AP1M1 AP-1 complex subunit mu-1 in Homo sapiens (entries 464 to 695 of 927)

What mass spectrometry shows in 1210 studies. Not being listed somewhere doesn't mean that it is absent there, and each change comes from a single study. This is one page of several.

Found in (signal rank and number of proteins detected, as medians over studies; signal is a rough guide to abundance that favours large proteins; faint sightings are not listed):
* N/TERT-1 keratinocytes; #1900 of 6900 (1 study)
* exocrine pancreas parenchyma; #1100 of 2500 (1 study)
* tumor-associated macrophages; #1500 of 4700 (2 studies, 700 to 2400)
* circulating osteoprogenitor cells; #1200 of 2900 (1 study)
* MKL-1 cells (Homo sapiens with Merkel cell polyomavirus); #1400 of 3900 (1 study)
* lymphoblastoid cells; #1400 of 3600 (2 studies, 1100 to 1600)
* glioblastoma stem cells; #1200 of 2900 (2 studies, 1100 to 1400)
* PLB-985 cells; #1800 of 5900 (1 study)
* olfactory bulb; #1300 of 3000 (2 studies, 1000 to 1500)
* T24 cells; #1300 of 3000 (3 studies, 1200 to 1400)
* triple-negative breast cancer cells; #1100 of 2300 (1 study)
* 2102Ep cells; #1300 of 3200 (1 study)
* LNCaP AI cells; #1900 of 6700 (1 study)
* meninges; #1200 of 2800 (2 studies, 780 to 1700)
* AsPC-1 cells; #1500 of 4000 (3 studies, 1400 to 2000)
* bone marrow mesenchymal stromal cells; #1600 of 4800 (2 studies)
* UPMM2 cells; #1300 of 3000 (1 study)
* Tig120 fibroblasts; #1400 of 3500 (1 study)
* LUHMES cells; #1600 of 4700 (2 studies, 1500 to 1700)
* CD3+ T cells; #1300 of 3100 (1 study)
* HaCaT cells (Homo sapiens with Human alphaherpesvirus 1); #1800 of 5800 (1 study)
* BT40 cells; #1600 of 4600 (1 study)
* adrenal gland; #1900 of 6300 (3 studies, 920 to 2000)
* MDA-MB-468 cells; #1900 of 6200 (4 studies, 1400 to 3700)
* CD34+ bone marrow cells; #1500 of 4100 (1 study)
* SNU-C5 cells; #2100 of 8000 (1 study)
* BT-474 cells; #1800 of 5800 (4 studies, 480 to 2100)
* NCI-H292 cells; #1800 of 6000 (1 study)
* anterior lens capsule; #1800 of 5500 (1 study)
* CD8+ T cells; #1200 of 2600 (3 studies, 1200 to 1300)
* podocytes; #1200 of 2700 (2 studies, 980 to 1500)
* pancreatic islets; #1600 of 4700 (3 studies, 1600 to 2000)
* Huh7 xenograft tumor (Homo sapiens with Mus musculus); #1600 of 4400 (1 study)
* RPE1 cells; #1500 of 3800 (4 studies, 1100 to 1700)
* WPMY-1 cells; #1300 of 3100 (1 study)
* pancreas; #1600 of 4500 (5 studies, 1400 to 2200)
* colon cancer cells; #1900 of 6100 (1 study)
* HPAF-II cells; #1700 of 4900 (1 study)
* OVCAR-3 cells; #2300 of 8700 (2 studies, 2100 to 2500)
* HGEK-16 gingival keratinocytes (Homo sapiens with Aggregatibacter aphrophilus); #1400 of 3300 (1 study)
* conventional CD4+ T cells; #1300 of 3000 (1 study)
* carotid atherosclerotic plaque; #1600 of 4400 (1 study)
* HFE cells; #1000 of 1700 (1 study)
* foreskin fibroblasts; #1300 of 3000 (3 studies, 1300 to 1900)
* OVCAR-8 cells; #1600 of 4100 (2 studies, 1500 to 1700)
* cancer cell lines; #2000 of 6900 (2 studies, 1100 to 2900)
* CCRF-CEM cells; #1500 of 3600 (1 study)
* MM6 cells; #1900 of 5900 (1 study)
* brown adipocytes; #1400 of 3100 (1 study)
* VM-Cub-1 cells; #1200 of 2400 (1 study)
* left ventricle; #1900 of 5600 (4 studies, 1500 to 3200)
* HGEK-16 gingival keratinocytes (Homo sapiens with Aggregatibacter aphrophilus with Aggregatibacter actinomycetemcomitans); #1400 of 3300 (1 study)
* iPSC-derived cardiac cells; #2000 of 6800 (1 study)
* kidney organoids; #1500 of 3800 (2 studies, 1200 to 1900)
* embryoid bodies; #2100 of 7200 (1 study)
* intervertebral disc (Homo sapiens with Mycobacterium tuberculosis); #930 of 1400 (1 study)
* interventricular septum; #1800 of 5400 (1 study)
* skin; #1500 of 3700 (7 studies, 950 to 2200)
* MUTZ-3 cells; #1600 of 4200 (1 study)
* skin organoid epidermis; #2100 of 7100 (1 study)
* nasal epithelium ALI culture; #1600 of 4300 (1 study)
* nasal epithelium ALI culture (Homo sapiens with Severe acute respiratory syndrome coronavirus 2); #1700 of 4300 (1 study)
* luminal progenitor cells; #1900 of 5800 (1 study)
* head and neck squamous cell carcinoma tumor; #2400 of 9200 (1 study)
* medulla oblongata; #1400 of 2900 (1 study)
* QBI-293 cells; #2100 of 7000 (1 study)
* BT-20 cells; #2300 of 8100 (1 study)
* HBLAK cells; #1200 of 2400 (1 study)
* ECRF24 cells; #1500 of 3300 (1 study)
* ReN-derived astrocytes; #1200 of 2300 (1 study)
* RKO cells; #1900 of 5600 (8 studies, middle half 1800 to 2200)
* H441 cells; #2200 of 7700 (2 studies, 1800 to 2600)
* sputum; #1300 of 2600 (1 study)
* ovarian carcinoma; #1700 of 4400 (1 study)
* white matter; #1500 of 3600 (3 studies, 1300 to 1500)
* teratoma; #1500 of 3400 (1 study)
* adrenal medulla; #1300 of 2400 (1 study)
* SK-BR-3 cells; #1900 of 5600 (1 study)
* embryonic stem cells; #2200 of 7100 (6 studies, 1300 to 2500)
* H4 cells; #1800 of 5100 (1 study)
* HGEK-16 gingival keratinocytes (Homo sapiens with Aggregatibacter actinomycetemcomitans); #1500 of 3300 (1 study)
* amnion; #1200 of 2100 (1 study)
* cytotrophoblast progenitor cells; #1400 of 2900 (1 study)
* MCF-7 cells; #1800 of 5000 (27 studies, middle half 1200 to 2200)
* NCI-H1650 cells; #1500 of 3300 (1 study)
* PeTa cells; #1600 of 3700 (1 study)
* Calu-3 cells; #2200 of 7400 (2 studies)
* KBM-7 cells; #2200 of 7500 (1 study)
* skin tumor; #2100 of 6500 (1 study)
* P12-ICHIKAWA cells; #1500 of 3300 (1 study)
* HCT116 cells; #1900 of 5600 (28 studies, middle half 1600 to 2300)
* EGI-1 cells; #2000 of 5800 (1 study)
* NCI-H838 cells; #1500 of 3100 (1 study)
* olfactory mucosa; #1500 of 3300 (1 study)
* Burkitt lymphoma tumor; #1800 of 4900 (1 study)
* THP-1 cells (Homo sapiens with Mycobacterium marinum); #1400 of 3100 (1 study)
* Expi293F cells; #1500 of 3400 (1 study)
* stem cell-derived cardiomyocyte aggregates; #1600 of 4000 (1 study)
* Kasumi-1 cells; #1800 of 4500 (3 studies, 1600 to 1800)
* ACHN cells; #1500 of 3400 (1 study)
* Caki-1 cells; #1400 of 2800 (2 studies, 1300 to 1500)
* UPMM3 cells; #1500 of 3200 (1 study)
* KM12 cells; #2200 of 6700 (1 study)
* iris; #1400 of 2800 (1 study)
* PEER cells; #1500 of 3400 (1 study)
* HFF-1 cells (Homo sapiens with Monkeypox virus); #1500 of 3000 (1 study)
* SGBS preadipocytes; #1400 of 2600 (1 study)
* SeAx cells; #1600 of 3500 (1 study)
* bone marrow mesenchymal progenitor cells; #1600 of 3500 (1 study)
* Ewing sarcoma xenograft tumors (Homo sapiens with Mus musculus); #2000 of 5600 (1 study)
* SK-N-BE(2)-C cells; #1800 of 4700 (1 study)
* pluripotent stem cell-derived neurons; #1700 of 4100 (1 study)
* HK-2 cells; #1800 of 4600 (2 studies, 1400 to 2300)
* SW480 and SW620 cells; #1600 of 3700 (1 study)
* pancreatic stroma; #1200 of 2000 (1 study)
* HK-2 cells (Homo sapiens with Severe acute respiratory syndrome coronavirus 2); #1800 of 4300 (1 study)
* breast tumor; #1900 of 4700 (4 studies, 1700 to 2100)
* hematopoietic stem cells; #1600 of 3500 (1 study)
* LOUCY cells; #1600 of 3600 (1 study)
* tonsil; #1900 of 5000 (1 study)
* nasal mucosa; #1700 of 4000 (1 study)
* ME-1 cells; #2100 of 5800 (1 study)
* urothelial tumoroids; #1700 of 3800 (1 study)
* colorectal cancer organoids; #2200 of 6300 (2 studies, 1800 to 2600)
* HSMM-C3 cells; #1800 of 4100 (1 study)
* Caki-2 cells; #1600 of 3300 (1 study)
* HSB-2 cells; #1600 of 3300 (1 study)
* gastric cancer cell lines; #2400 of 7500 (1 study)
* SK-MEL-28 cells; #2300 of 7000 (2 studies, 1500 to 3100)
* skeletal muscle fibers; #1400 of 2400 (1 study)
* brainstem organoids; #1500 of 3000 (1 study)
* occipital cortex; #1700 of 3800 (1 study)
* urothelial tumor cells; #1700 of 3700 (1 study)
* MCF7-TR cells; #1600 of 3100 (1 study)
* JHOC-5 cells; #2300 of 6900 (2 studies, 1700 to 2900)
* CHME3 cells; #1700 of 3800 (1 study)
* KARPAS-45 cells; #1600 of 3400 (1 study)
* 22Rv1 cells; #2100 of 5600 (6 studies, 1300 to 3600)
* MD55A3 cells; #2500 of 7700 (1 study)
* sonicate fluid; #1500 of 2700 (1 study)
* iPSC-derived cardiomyocytes; #1900 of 4600 (8 studies, middle half 1400 to 2500)
* ALL-SIL cells; #1600 of 3300 (1 study)
* HPB-ALL cells; #1600 of 3200 (1 study)
* EBC-1 cells; #2400 of 7100 (1 study)
* SK-N-SH cells (Homo sapiens with Japanese encephalitis virus); #1600 of 3200 (1 study)
* NCI-H1568 cells; #2400 of 7200 (1 study)
* SUP-T1 cells; #1500 of 2700 (2 studies, 1300 to 1700)
* intestine; #1500 of 2600 (1 study)
* acute myeloid leukemia cells; #1900 of 4300 (1 study)
* skeletal muscle; #1800 of 3700 (6 studies, 900 to 2900)
* pancreatic tumor epithelium; #1600 of 3200 (1 study)
* SCaBER cells; #2100 of 5400 (1 study)
* epidermis of skin equivalent; #1800 of 3700 (1 study)
* cardiac organoids; #2100 of 5200 (2 studies, 1800 to 2400)
* myocardium; #1500 of 2800 (1 study)
* C1R cells; #1400 of 2200 (1 study)
* hESC-derived organoids; #2500 of 7200 (1 study)
* BEAS-2B cells; #2100 of 5200 (2 studies, 1800 to 2400)
* meningioma; #1400 of 2100 (1 study)
* SUIT-2 cells; #1400 of 2300 (2 studies)
* LS174T cells; #2000 of 4700 (2 studies, 1700 to 2300)
* SK-N-SH cells (Homo sapiens with West Nile virus); #1700 of 3200 (1 study)
* SK-N-SH cells; #1700 of 3300 (1 study)
* CFPAC-1 cells; #1400 of 2100 (1 study)
* temporal artery; #1900 of 4200 (1 study)
* motor cortex; #1700 of 3000 (1 study)
* breast; #2000 of 4200 (2 studies, 1300 to 2700)
* frontal lobe; #1600 of 3000 (1 study)
* H226 cells; #1700 of 3100 (1 study)
* JeKo-1 cells; #2300 of 5500 (1 study)
* tumor; #2400 of 6200 (1 study)
* MKN45 cells; #1500 of 2400 (1 study)
* choroid plexus organoids; #2500 of 6300 (1 study)
* aortic smooth muscle cells; #2200 of 5300 (1 study)
* adipose-derived stem cells; #1700 of 3100 (1 study)
* MCF7 and T47D cells; #2700 of 7400 (1 study)
* RC-K8 cells; #2800 of 7800 (1 study)
* keratinocytes; #2000 of 4100 (6 studies, 1300 to 2900)
* DLD-1 cells; #2000 of 4200 (8 studies, middle half 1900 to 2200)
* bronchial epithelial cells; #2100 of 4600 (2 studies, 1700 to 2600)
* LN-18 cells; #1500 of 2300 (1 study)
* OVSAHO cells; #2200 of 5000 (1 study)
* MOLT-16 cells; #1800 of 3400 (1 study)
* ileum; #1900 of 3500 (1 study)
* stem cell-derived islets; #2200 of 4700 (1 study)
* umbilical cord blood; #1500 of 2200 (1 study)
* iPSC-derived cardiomyocyte differentiation culture; #2100 of 4400 (1 study)
* kidney tubules; #2200 of 5000 (1 study)
* glioblastoma primary cells; #1800 of 3200 (1 study)
* JJN-3 cells; #2900 of 8400 (1 study)
* RT-112 cells; #1600 of 2600 (1 study)
* epidermis; #1600 of 2600 (1 study)
* thymus; #1800 of 3100 (1 study)
* OE19 cells; #1800 of 3200 (1 study)
* mammary xenograft tumor (Homo sapiens with Mus musculus); #2900 of 8100 (1 study)
* Huh-7 Lunet cells; #1700 of 2700 (1 study)
* KYSE-270 cells; #2900 of 8300 (1 study)
* SW48 cells; #1900 of 3400 (1 study)
* H1944 cells; #1700 of 2700 (1 study)
* soleus muscle; #1900 of 3600 (1 study)
* Hs 766T cells; #1600 of 2400 (2 studies, 1300 to 1800)
* bone marrow leukemic blasts; #1500 of 2200 (1 study)
* DAOY cells; #2500 of 5900 (2 studies, 920 to 4100)
* heart left ventricle; #2700 of 6800 (2 studies, 2400 to 3000)
* IGROV1 cells; #2400 of 5200 (1 study)
* neural stem cell spheroids; #1700 of 2600 (1 study)
* MDA-MB-415 cells; #2100 of 4000 (1 study)
* NUGC-4 cells; #1600 of 2300 (1 study)
* KURAMOCHI cells; #2400 of 5100 (1 study)
* PEO1 cells; #2600 of 6300 (1 study)
* prostate cancer cells; #3100 of 8400 (2 studies, 2800 to 3400)
* visceral adipose tissue; #1700 of 2500 (1 study)
* HepaRG cells; #1600 of 2400 (1 study)
* GP2d cells; #2700 of 6200 (1 study)
* urinary bladder; #2300 of 4600 (1 study)
* NCI-H929 cells; #3100 of 8500 (1 study)
* HCC1937 cells; #2200 of 4100 (1 study)
* SCC61 cells; #2000 of 3300 (1 study)
* high-grade glioma; #2300 of 4600 (1 study)
* ES-2 cells; #2400 of 4800 (1 study)
* SU.86.86 cells; #3100 of 7900 (1 study)
* iPS cells; #2300 of 4300 (3 studies, 2200 to 2700)
* OMM2.3 cells; #2000 of 3300 (1 study)
* colon mucosa; #2300 of 4600 (2 studies, 1600 to 3100)
* LS180 cells; #3600 of 11000 (1 study)
* H1792 cells; #1900 of 2900 (1 study)
* placental villi (Homo sapiens with Zika virus); #2000 of 3200 (1 study)
* bone marrow plasma cells; #2200 of 3900 (1 study)
* colon organoids; #2600 of 5400 (2 studies, 2300 to 2900)
* renal proximal tubular epithelial cells (Homo sapiens with BK polyomavirus); #3100 of 7500 (1 study)
* renal proximal tubular epithelial cells; #3100 of 7500 (1 study)
* oral squamous cell carcinoma; #2400 of 4600 (1 study)